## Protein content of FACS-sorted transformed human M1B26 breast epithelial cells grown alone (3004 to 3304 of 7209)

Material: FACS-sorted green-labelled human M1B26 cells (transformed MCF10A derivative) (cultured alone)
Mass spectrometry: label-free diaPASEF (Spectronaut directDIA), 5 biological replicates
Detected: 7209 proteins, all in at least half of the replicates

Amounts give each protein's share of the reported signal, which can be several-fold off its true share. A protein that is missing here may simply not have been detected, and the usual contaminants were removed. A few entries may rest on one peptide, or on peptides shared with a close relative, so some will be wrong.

3004. NDUFB8 – NADH dehydrogenase [ubiquinone] 1 beta subcomplex subunit 8, mitochondrial	40 ppm
3005. PPM1B – Protein phosphatase 1B	40 ppm
3006. COMMD2 – COMM domain-containing protein 2	40 ppm
3007. PPP1R10 – Serine/threonine-protein phosphatase 1 regulatory subunit 10	40 ppm
3008. POLG – DNA polymerase subunit gamma-1	40 ppm
3009. ZMAT2 – Zinc finger matrin-type protein 2	40 ppm
3010. PPIL4 – Peptidyl-prolyl cis-trans isomerase-like 4	40 ppm
3011. ROCK1 – Rho-associated protein kinase 1	40 ppm
3012. TTC4 – Tetratricopeptide repeat protein 4	40 ppm
3013. RNF40 – E3 ubiquitin-protein ligase BRE1B	40 ppm
3014. KPNA3 – Importin subunit alpha-4	40 ppm
3015. EXOC6 – Exocyst complex component 6	39 ppm
3016. CMPK1 – UMP-CMP kinase	39 ppm
3017. LAMC2 – Laminin subunit gamma-2	39 ppm
3018. GCAT – 2-amino-3-ketobutyrate coenzyme A ligase, mitochondrial	39 ppm
3019. SLC6A15 – Sodium-dependent neutral amino acid transporter B(0)AT2	39 ppm
3020. TM9SF1 – Transmembrane 9 superfamily member 1	39 ppm
3021. INPP1 – Inositol polyphosphate 1-phosphatase	39 ppm
3022. RIOK1 – Serine/threonine-protein kinase RIO1	39 ppm
3023. POLR2C – DNA-directed RNA polymerase II subunit RPB3	39 ppm
3024. PRKAG1 – 5'-AMP-activated protein kinase subunit gamma-1	39 ppm
3025. DBR1 – Lariat debranching enzyme	39 ppm
3026. SIL1 – Nucleotide exchange factor SIL1	39 ppm
3027. CLASP1 – CLIP-associating protein 1	39 ppm
3028. HMGN4 – High mobility group nucleosome-binding domain-containing protein 4	39 ppm
3029. LRRC7 – Leucine-rich repeat-containing protein 7	39 ppm, found in 4 of 5
3030. TIMM22 – Mitochondrial import inner membrane translocase subunit Tim22	39 ppm
3031. AKR7L – Aflatoxin B1 aldehyde reductase member 4	39 ppm
3032. HAUS6 – HAUS augmin-like complex subunit 6	39 ppm
3033. DOCK1 – Dedicator of cytokinesis protein 1	39 ppm
3034. SEPHS1 – Selenide, water dikinase 1	39 ppm
3035. JTB – Protein JTB	39 ppm
3036. SUDS3 – Sin3 histone deacetylase corepressor complex component SDS3	39 ppm
3037. CCDC127 – Coiled-coil domain-containing protein 127	39 ppm
3038. DDX12P/DDX11 – Putative ATP-dependent DNA helicase DDX12	39 ppm
3039. WDR44 – WD repeat-containing protein 44	39 ppm
3040. MRPL28 – Large ribosomal subunit protein bL28m	39 ppm
3041. NVL – Nuclear valosin-containing protein-like	39 ppm
3042. PELO – Protein pelota homolog	39 ppm
3043. AFG2B – ATPase family gene 2 protein homolog B	39 ppm
3044. EDC3 – Enhancer of mRNA-decapping protein 3	39 ppm
3045. ANKHD1 – Ankyrin repeat and KH domain-containing protein 1	39 ppm
3046. PYCR1 – Pyrroline-5-carboxylate reductase 1, mitochondrial	39 ppm
3047. APP – Amyloid-beta precursor protein	39 ppm
3048. RBM33 – RNA-binding protein 33	39 ppm
3049. YIPF5 – Protein YIPF5	39 ppm
3050. YTHDF3 – YTH domain-containing family protein 3	39 ppm
3051. TNFAIP2 – Tumor necrosis factor alpha-induced protein 2	39 ppm
3052. DENND4C – DENN domain-containing protein 4C	39 ppm
3053. RRP8 – Ribosomal RNA-processing protein 8	39 ppm
3054. PRRC1 – Protein PRRC1	39 ppm
3055. TNIP1 – TNFAIP3-interacting protein 1	39 ppm
3056. COG7 – Conserved oligomeric Golgi complex subunit 7	39 ppm
3057. CCNK – Cyclin-K	39 ppm
3058. STXBP3 – Syntaxin-binding protein 3	39 ppm
3059. SLC39A10 – Zinc transporter ZIP10	39 ppm
3060. RBM7 – RNA-binding protein 7	39 ppm
3061. MAIP1 – m-AAA protease-interacting protein 1, mitochondrial	39 ppm
3062. BUD23 – 18S rRNA (guanine-N(7))-methyltransferase	39 ppm
3063. RAPH1 – Ras-associated and pleckstrin homology domains-containing protein 1	39 ppm
3064. LAMC1 – Laminin subunit gamma-1	39 ppm
3065. MTFP1 – Mitochondrial fission process protein 1	38 ppm
3066. IVNS1ABP – Influenza virus NS1A-binding protein	38 ppm
3067. CPPED1 – Serine/threonine-protein phosphatase CPPED1	38 ppm
3068. DCK – Deoxycytidine kinase	38 ppm
3069. POGLUT1 – Protein O-glucosyltransferase 1	38 ppm
3070. GPATCH4 – G patch domain-containing protein 4	38 ppm
3071. MVK – Mevalonate kinase	38 ppm
3072. AGA – N(4)-(beta-N-acetylglucosaminyl)-L-asparaginase	38 ppm, found in 4 of 5
3073. GSK3B – Glycogen synthase kinase-3 beta	38 ppm
3074. PRODH – Proline dehydrogenase 1, mitochondrial	38 ppm
3075. GPKOW – G-patch domain and KOW motifs-containing protein	38 ppm
3076. URB1 – Nucleolar pre-ribosomal-associated protein 1	38 ppm
3077. GPAA1 – GPI-anchor transamidase component GPAA1	38 ppm
3078. FAF1 – FAS-associated factor 1	38 ppm
3079. PNO1 – RNA-binding protein PNO1	38 ppm
3080. CNOT9 – CCR4-NOT transcription complex subunit 9	38 ppm
3081. YTHDC2 – 3'-5' RNA helicase YTHDC2	38 ppm
3082. TMTC3 – Protein O-mannosyl-transferase TMTC3	38 ppm
3083. TRMT11 – tRNA (guanine(10)-N(2))-methyltransferase TRMT11	38 ppm
3084. PXN – Paxillin	38 ppm
3085. PIP5K1A – Phosphatidylinositol 4-phosphate 5-kinase type-1 alpha	38 ppm
3086. SELENOT – Thioredoxin reductase-like selenoprotein T	38 ppm
3087. EXOC7 – Exocyst complex component 7	38 ppm
3088. ITPA – Inosine triphosphate pyrophosphatase	38 ppm
3089. TBP – TATA-box-binding protein	38 ppm
3090. CDK8 – Cyclin-dependent kinase 8	38 ppm
3091. CDC42BPB – Serine/threonine-protein kinase MRCK beta	38 ppm
3092. INTS14 – Integrator complex subunit 14	38 ppm
3093. NELFCD – Negative elongation factor C/D	38 ppm
3094. CBFB – Core-binding factor subunit beta	38 ppm
3095. HDGFL3 – Hepatoma-derived growth factor-related protein 3	38 ppm
3096. ANKRD2 – Ankyrin repeat domain-containing protein 2	38 ppm
3097. TRAPPC1 – Trafficking protein particle complex subunit 1	38 ppm
3098. MTPAP – Poly(A) RNA polymerase, mitochondrial	38 ppm
3099. CDKN2AIP – CDKN2A-interacting protein	38 ppm
3100. EPS15L1 – Epidermal growth factor receptor substrate 15-like 1	38 ppm
3101. IDH2 – Isocitrate dehydrogenase [NADP], mitochondrial	38 ppm
3102. NOL7 – U3 small nucleolar RNA-associated protein NOL7	38 ppm
3103. CAMSAP2 – Calmodulin-regulated spectrin-associated protein 2	38 ppm
3104. FYCO1 – FYVE and coiled-coil domain-containing protein 1	38 ppm
3105. SUN2 – SUN domain-containing protein 2	38 ppm
3106. ADAM10 – Disintegrin and metalloproteinase domain-containing protein 10	38 ppm
3107. UBA5 – Ubiquitin-like modifier-activating enzyme 5	38 ppm
3108. ORC5 – Origin recognition complex subunit 5	38 ppm
3109. PSTPIP2 – Proline-serine-threonine phosphatase-interacting protein 2	38 ppm
3110. NEK9 – Serine/threonine-protein kinase Nek9	38 ppm
3111. ITPR2 – Inositol 1,4,5-trisphosphate-gated calcium channel ITPR2	38 ppm
3112. FBXL18 – F-box/LRR-repeat protein 18	38 ppm
3113. BICD2 – Protein bicaudal D homolog 2	38 ppm
3114. MOB1B/MOB1A – MOB kinase activator 1B	38 ppm
3115. MSRB2 – Methionine-R-sulfoxide reductase B2, mitochondrial	38 ppm
3116. WDR4 – tRNA (guanine-N(7)-)-methyltransferase non-catalytic subunit WDR4	38 ppm
3117. CHCHD4 – Mitochondrial intermembrane space import and assembly protein 40	38 ppm
3118. ZBTB16 – Zinc finger and BTB domain-containing protein 16	38 ppm
3119. PGGT1B – Geranylgeranyl transferase type-1 subunit beta	38 ppm
3120. ABCB6 – ATP-binding cassette sub-family B member 6	38 ppm
3121. SLCO4A1 – Solute carrier organic anion transporter family member 4A1	38 ppm
3122. LPCAT3 – Lysophospholipid acyltransferase 5	37 ppm
3123. NRF1 – Nuclear respiratory factor 1	37 ppm
3124. GTPBP10 – GTP-binding protein 10	37 ppm
3125. ADISSP – Adipose-secreted signaling protein	37 ppm
3126. PCID2 – PCI domain-containing protein 2	37 ppm
3127. MIA2 – Melanoma inhibitory activity protein 2	37 ppm
3128. EMC4 – ER membrane protein complex subunit 4	37 ppm
3129. DAG1 – Dystroglycan 1	37 ppm
3130. NUDT4 – Diphosphoinositol polyphosphate phosphohydrolase 2	37 ppm
3131. STRIP1 – Striatin-interacting protein 1	37 ppm
3132. KIFBP – KIF-binding protein	37 ppm
3133. PDPR – Pyruvate dehydrogenase phosphatase regulatory subunit, mitochondrial	37 ppm
3134. DPAGT1 – UDP-N-acetylglucosamine--dolichyl-phosphate N-acetylglucosaminephosphotransferase	37 ppm
3135. ARFGAP3 – ADP-ribosylation factor GTPase-activating protein 3	37 ppm
3136. USP48 – Ubiquitin carboxyl-terminal hydrolase 48	37 ppm
3137. RAB43 – Ras-related protein Rab-43	37 ppm
3138. PTPN12 – Tyrosine-protein phosphatase non-receptor type 12	37 ppm
3139. CYSTM1 – Cysteine-rich and transmembrane domain-containing protein 1	37 ppm
3140. NEPRO – Nucleolus and neural progenitor protein	37 ppm
3141. H2AX – Histone H2AX	37 ppm
3142. MAPK4 – Mitogen-activated protein kinase 4	37 ppm, found in 4 of 5
3143. REXO4 – RNA exonuclease 4	37 ppm
3144. RNF20 – E3 ubiquitin-protein ligase BRE1A	37 ppm
3145. RCOR1 – REST corepressor 1	37 ppm
3146. RABGAP1 – Rab GTPase-activating protein 1	37 ppm
3147. FKBP1A – Peptidyl-prolyl cis-trans isomerase FKBP1A	37 ppm
3148. TBCC – Tubulin-specific chaperone C	37 ppm
3149. PLSCR3 – Phospholipid scramblase 3	37 ppm
3150. ARPC5L – Actin-related protein 2/3 complex subunit 5-like protein	37 ppm
3151. SNRPF – Small nuclear ribonucleoprotein F	37 ppm
3152. RSL24D1 – Probable ribosome biogenesis protein RLP24	37 ppm
3153. ABT1 – Activator of basal transcription 1	37 ppm
3154. EFNB1 – Ephrin-B1	37 ppm
3155. CWF19L1 – CWF19-like protein 1	37 ppm
3156. SAP30 – Histone deacetylase complex subunit SAP30	37 ppm
3157. LRCH1 – Leucine-rich repeat and calponin homology domain-containing protein 1	37 ppm
3158. SYNJ2BP – Synaptojanin-2-binding protein	37 ppm
3159. XAB2 – Pre-mRNA-splicing factor SYF1	37 ppm
3160. ECHDC3 – Enoyl-CoA hydratase domain-containing protein 3, mitochondrial	37 ppm
3161. SRGAP2 – SLIT-ROBO Rho GTPase-activating protein 2	37 ppm
3162. DDX20 – Probable ATP-dependent RNA helicase DDX20	37 ppm
3163. STX4 – Syntaxin-4	37 ppm
3164. RNF213 – E3 ubiquitin-protein ligase RNF213	37 ppm
3165. SPINT2 – Kunitz-type protease inhibitor 2	37 ppm
3166. GRPEL2 – GrpE protein homolog 2, mitochondrial	37 ppm
3167. CA13 – Carbonic anhydrase 13	37 ppm
3168. ASL – Argininosuccinate lyase	37 ppm
3169. IMPA2 – Inositol monophosphatase 2	37 ppm
3170. ARIH1 – E3 ubiquitin-protein ligase ARIH1	37 ppm
3171. RTN4IP1 – NAD(P)H oxidoreductase RTN4IP1, mitochondrial	37 ppm
3172. SPOUT1 – 28S rRNA (uridine-N(3))-methyltransferase	37 ppm
3173. RICTOR – Rapamycin-insensitive companion of mTOR	37 ppm
3174. ALG1 – Chitobiosyldiphosphodolichol beta-mannosyltransferase	37 ppm
3175. MEST – Mesoderm-specific transcript homolog protein	37 ppm
3176. RAI14 – Ankycorbin	36 ppm
3177. NUP62 – Nuclear pore glycoprotein p62	36 ppm
3178. UBE2T – Ubiquitin-conjugating enzyme E2 T	36 ppm
3179. KRI1 – Protein KRI1 homolog	36 ppm
3180. RPS6KB1 – Ribosomal protein S6 kinase beta-1	36 ppm
3181. ODR4 – Protein odr-4 homolog	36 ppm
3182. DDX28 – Probable ATP-dependent RNA helicase DDX28	36 ppm
3183. PCK2 – Phosphoenolpyruvate carboxykinase [GTP], mitochondrial	36 ppm
3184. TRIR – Telomerase RNA component interacting RNase	36 ppm
3185. THOC5 – THO complex subunit 5	36 ppm
3186. ABHD11 – sn-1-specific diacylglycerol lipase ABHD11	36 ppm
3187. SMAD5 – Mothers against decapentaplegic homolog 5	36 ppm
3188. TMEM9 – Proton-transporting V-type ATPase complex assembly regulator TMEM9	36 ppm
3189. OXSM – 3-oxoacyl-[acyl-carrier-protein] synthase, mitochondrial	36 ppm
3190. AKR1C3 – Aldo-keto reductase family 1 member C3	36 ppm
3191. KEAP1 – Kelch-like ECH-associated protein 1	36 ppm
3192. EVPL – Envoplakin	36 ppm
3193. SLC7A1 – High affinity cationic amino acid transporter 1	36 ppm
3194. TANC1 – Protein TANC1	36 ppm
3195. COPS7B – COP9 signalosome complex subunit 7b	36 ppm
3196. ST14 – Suppressor of tumorigenicity 14 protein	36 ppm
3197. TNPO3 – Transportin-3	36 ppm
3198. NHSL3 – NHS-like protein 3	36 ppm
3199. GLB1 – Beta-galactosidase	36 ppm
3200. NRAS – GTPase NRas	36 ppm
3201. PALM2AKAP2 – PALM2-AKAP2 fusion protein	36 ppm
3202. DHRS7B – Dehydrogenase/reductase SDR family member 7B	36 ppm
3203. TXNRD3 – Thioredoxin reductase 3	36 ppm, found in 4 of 5
3204. KNOP1 – Lysine-rich nucleolar protein 1	36 ppm
3205. ZMYM4 – Zinc finger MYM-type protein 4	36 ppm
3206. SDF4 – 45 kDa calcium-binding protein	36 ppm
3207. TTC19 – Tetratricopeptide repeat protein 19, mitochondrial	36 ppm
3208. DCTPP1 – dCTP pyrophosphatase 1	36 ppm
3209. DDI2 – Protein DDI1 homolog 2	36 ppm
3210. POLR2F – DNA-directed RNA polymerases I, II, and III subunit RPABC2	36 ppm
3211. RPS6KA1 – Ribosomal protein S6 kinase alpha-1	36 ppm
3212. PRPSAP1 – Phosphoribosyl pyrophosphate synthase-associated protein 1	36 ppm
3213. RNF214 – RING finger protein 214	36 ppm
3214. STIM1 – Stromal interaction molecule 1	36 ppm
3215. CNOT3 – CCR4-NOT transcription complex subunit 3	36 ppm
3216. AGPAT3 – 1-acyl-sn-glycerol-3-phosphate acyltransferase gamma	36 ppm
3217. EEFSEC – Selenocysteine-specific elongation factor	36 ppm
3218. MRPS30 – Large ribosomal subunit protein mL65	36 ppm
3219. ARHGAP18 – Rho GTPase-activating protein 18	36 ppm
3220. PCSK7 – Proprotein convertase subtilisin/kexin type 7	36 ppm, found in 3 of 5
3221. GAK – Cyclin-G-associated kinase	36 ppm
3222. CHMP4A – Charged multivesicular body protein 4a	36 ppm
3223. CRIP2 – Cysteine-rich protein 2	36 ppm
3224. UBAP2 – Ubiquitin-associated protein 2	36 ppm
3225. UBE2R2 – Ubiquitin-conjugating enzyme E2 R2	36 ppm
3226. C2orf49 – Ashwin	36 ppm
3227. XDH – Xanthine dehydrogenase/oxidase	36 ppm
3228. HLA-C – HLA class I histocompatibility antigen, C alpha chain	36 ppm
3229. PPP4R3B – Serine/threonine-protein phosphatase 4 regulatory subunit 3B	36 ppm
3230. SCFD2 – Sec1 family domain-containing protein 2	36 ppm
3231. CLCN7 – H(+)/Cl(-) exchange transporter 7	36 ppm
3232. CNIH4 – Protein cornichon homolog 4	36 ppm
3233. ZNF687 – Zinc finger protein 687	36 ppm
3234. ANAPC1 – Anaphase-promoting complex subunit 1	36 ppm
3235. INTS7 – Integrator complex subunit 7	36 ppm
3236. RPTOR – Regulatory-associated protein of mTOR	36 ppm
3237. PAXBP1 – PAX3- and PAX7-binding protein 1	36 ppm
3238. SDCBP2 – Syntenin-2	36 ppm
3239. REPS1 – RalBP1-associated Eps domain-containing protein 1	36 ppm
3240. FRYL – Protein furry homolog-like	35 ppm
3241. HIP1R – Huntingtin-interacting protein 1-related protein	35 ppm
3242. DHX8 – ATP-dependent RNA helicase DHX8	35 ppm
3243. CDS2 – Phosphatidate cytidylyltransferase 2	35 ppm
3244. TRIM16 – Tripartite motif-containing protein 16	35 ppm
3245. PPWD1 – Peptidylprolyl isomerase domain and WD repeat-containing protein 1	35 ppm
3246. BET1 – BET1 homolog	35 ppm
3247. TEAD1 – Transcriptional enhancer factor TEF-1	35 ppm
3248. BABAM1 – BRISC and BRCA1-A complex member 1	35 ppm
3249. TBC1D2 – TBC1 domain family member 2A	35 ppm
3250. SLC25A20 – Mitochondrial carnitine/acylcarnitine carrier protein	35 ppm
3251. SLAIN2 – SLAIN motif-containing protein 2	35 ppm
3252. PAPSS2 – Bifunctional 3'-phosphoadenosine 5'-phosphosulfate synthase 2	35 ppm
3253. DDX31 – ATP-dependent DNA helicase DDX31	35 ppm
3254. FHL3 – Four and a half LIM domains protein 3	35 ppm
3255. DDB2 – DNA damage-binding protein 2	35 ppm
3256. GGA1 – ADP-ribosylation factor-binding protein GGA1	35 ppm
3257. COX7C – Cytochrome c oxidase subunit 7C, mitochondrial	35 ppm, found in 3 of 5
3258. PEX14 – Peroxisomal membrane protein PEX14	35 ppm
3259. GNAI1 – Guanine nucleotide-binding protein G(i) subunit alpha-1	35 ppm
3260. PPP1R18 – Phostensin	35 ppm
3261. RILPL1 – RILP-like protein 1	35 ppm
3262. LSG1 – Large subunit GTPase 1 homolog	35 ppm
3263. NELFA – Negative elongation factor A	35 ppm
3264. JMJD6 – Bifunctional arginine demethylase and lysyl-hydroxylase JMJD6	35 ppm
3265. SLC2A1 – Solute carrier family 2, facilitated glucose transporter member 1	35 ppm
3266. TMEM63A – Mechanosensitive cation channel TMEM63A	35 ppm
3267. PKHD1 – Fibrocystin	35 ppm, found in 4 of 5
3268. C9orf78 – Splicing factor C9orf78	35 ppm
3269. HS1BP3 – HCLS1-binding protein 3	35 ppm
3270. CHMP6 – Charged multivesicular body protein 6	35 ppm
3271. SMYD3 – Histone-lysine N-methyltransferase SMYD3	35 ppm
3272. ARRDC1 – Arrestin domain-containing protein 1	35 ppm
3273. SNAP23 – Synaptosomal-associated protein 23	35 ppm
3274. HLA-A – HLA class I histocompatibility antigen, A alpha chain	35 ppm
3275. WASHC2A – WASH complex subunit 2A	35 ppm
3276. SLC67A1 – Solute carrier family 67 member A1	35 ppm
3277. NT5C3A – Cytosolic 5'-nucleotidase 3A	35 ppm
3278. C11orf68 – UPF0696 protein C11orf68	35 ppm
3279. DIAPH2 – Protein diaphanous homolog 2	35 ppm
3280. YIPF4 – Protein YIPF4	35 ppm
3281. ERAP1 – Endoplasmic reticulum aminopeptidase 1	35 ppm
3282. TMEM192 – Transmembrane protein 192	35 ppm
3283. CCDC25 – Coiled-coil domain-containing protein 25	35 ppm
3284. HSF1 – Heat shock factor protein 1	35 ppm
3285. MED18 – Mediator of RNA polymerase II transcription subunit 18	35 ppm
3286. TRAPPC2L – Trafficking protein particle complex subunit 2-like protein	35 ppm
3287. BDH2 – Dehydrogenase/reductase SDR family member 6	35 ppm
3288. IL1A – Interleukin-1 alpha	35 ppm
3289. CNOT10 – CCR4-NOT transcription complex subunit 10	35 ppm
3290. TP53RK – EKC/KEOPS complex subunit TP53RK	35 ppm
3291. ENY2 – Transcription and mRNA export factor ENY2	35 ppm
3292. BCAS2 – Pre-mRNA-splicing factor SPF27	35 ppm
3293. FLOT1 – Flotillin-1	35 ppm
3294. FBXW11 – F-box/WD repeat-containing protein 11	35 ppm
3295. METTL17 – Ribosome assembly protein METTL17, mitochondrial	34 ppm
3296. NFIC – Nuclear factor 1 C-type	34 ppm
3297. ABCC4 – ATP-binding cassette sub-family C member 4	34 ppm
3298. CLP1 – Polyribonucleotide 5'-hydroxyl-kinase Clp1	34 ppm
3299. H1-3 – Histone H1.3	34 ppm
3300. GNS – N-acetylglucosamine-6-sulfatase	34 ppm
3301. DCUN1D1 – DCN1-like protein 1	34 ppm
3302. CXADR – Coxsackievirus and adenovirus receptor	34 ppm
3303. RBBP7 – Histone-binding protein RBBP7	34 ppm
3304. KIF13B – Kinesin-like protein KIF13B	34 ppm